# Non-esterified fatty acids in mouse skeletal muscle

Free (non-esterified) fatty acids were measured by targeted LC-MS/MS in whole skeletal muscle from control mice. These animals served as controls for muscle-specific knockouts of insulin signalling genes. Free fatty acids are the pool that muscle takes up from blood, oxidizes for energy or stores as triglyceride.

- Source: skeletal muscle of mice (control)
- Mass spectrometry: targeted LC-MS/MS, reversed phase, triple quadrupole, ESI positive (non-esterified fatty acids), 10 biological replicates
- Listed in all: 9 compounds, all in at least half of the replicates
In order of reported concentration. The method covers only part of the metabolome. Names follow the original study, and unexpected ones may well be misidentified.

- Palmitic acid
- Oleic acid
- Linoleic acid
- Stearic acid
- Palmitoleic acid
- DHA
- Linolenic acid
- Myristic acid
- Arachidonic acid

Palmitic and oleic acids lead the profile, followed by linoleic acid, which is the usual pattern of dietary and endogenously made long-chain fatty acids. Arachidonic acid is comparatively minor.